TSTD1 (Uncharacterized protein), Gallus gallus

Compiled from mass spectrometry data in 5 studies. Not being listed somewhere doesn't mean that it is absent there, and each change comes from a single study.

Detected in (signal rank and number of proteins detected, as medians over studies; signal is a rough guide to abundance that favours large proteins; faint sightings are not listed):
- midbrain	#2200 of 5800 (1 study)
- bursa of Fabricius (Gallus gallus with Reticuloendotheliosis virus)	#2700 of 5600 (1 study)
- chondrogenic micromass culture	#4000 of 5900 (1 study)

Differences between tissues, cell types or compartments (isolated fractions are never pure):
- migrasomes (collagen) vs cell body [Gallus gallus embryo cells]: 1.5-fold higher (n=3)

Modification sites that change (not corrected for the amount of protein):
- S284+S287 phosphorylation (A0A3Q2TUR0): cold storage at 16 °C for 1 day vs fresh [chicken embryos (blastoderm)]: 1.5-fold higher (n=3)
- S284+S287 phosphorylation (A0A3Q2TUR0): diapause (cold storage at 16 °C for about a week) vs fresh [chicken embryos (blastoderm)]: 1.6-fold higher (n=3)
- S284+S287 phosphorylation (A0A3Q2TUR0): 4 h incubation at 37.8 °C vs diapause [chicken embryos (blastoderm)]: 2.1-fold lower (n=3)
- T316 phosphorylation (A0A3Q2TUR0): 4 h incubation at 37.8 °C vs diapause [chicken embryos (blastoderm)]: 1.3-fold lower (n=3)